# Canis lupus EPHA2 EPH receptor A2

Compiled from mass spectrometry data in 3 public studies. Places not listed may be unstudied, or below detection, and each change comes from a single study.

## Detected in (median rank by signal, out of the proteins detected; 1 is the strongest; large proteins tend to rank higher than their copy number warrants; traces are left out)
  endothelial colony-forming cells — no. 640 of 7200 (1 study)

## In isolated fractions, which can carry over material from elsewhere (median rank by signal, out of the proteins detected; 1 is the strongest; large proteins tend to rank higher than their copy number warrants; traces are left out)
  dog uterine stromal cells, extracellular vesicles — no. 180 of 2200 (1 study)

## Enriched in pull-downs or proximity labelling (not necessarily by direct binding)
  claudin 14 pull-down vs GFP alone, in anti-GFP pull-downs from MDCK-C7 cells expressing tagged human claudins or GFP: 2.6-fold (n=4)
  claudin 18.1 pull-down vs GFP alone, in anti-GFP pull-downs from MDCK-C7 cells expressing tagged human claudins or GFP: 2.9-fold (n=4)
  claudin 18.2 pull-down vs GFP alone, in anti-GFP pull-downs from MDCK-C7 cells expressing tagged human claudins or GFP: 2.6-fold (n=4)
  claudin 9 pull-down vs GFP alone, in anti-GFP pull-downs from MDCK-C7 cells expressing tagged human claudins or GFP: 2.3-fold (n=4)